Os07g0622100 (40S ribosomal protein S6), Oryza sativa

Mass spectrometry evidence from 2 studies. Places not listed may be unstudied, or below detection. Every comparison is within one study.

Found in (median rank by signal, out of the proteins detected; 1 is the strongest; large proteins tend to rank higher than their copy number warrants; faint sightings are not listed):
- cultured cells — rank 140 of 1900 (1 study)
- shoot (Oryza sativa with Rhizoctonia solani) — rank 470 of 4300 (1 study)
- shoot — rank 510 of 4300 (1 study)

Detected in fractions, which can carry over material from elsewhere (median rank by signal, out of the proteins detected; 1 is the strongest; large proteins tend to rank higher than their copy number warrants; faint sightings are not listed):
- shoot, extracellular vesicles — rank 71 of 3900 (1 study)
- shoot, extracellular vesicles (Oryza sativa with Rhizoctonia solani) — rank 130 of 3300 (1 study)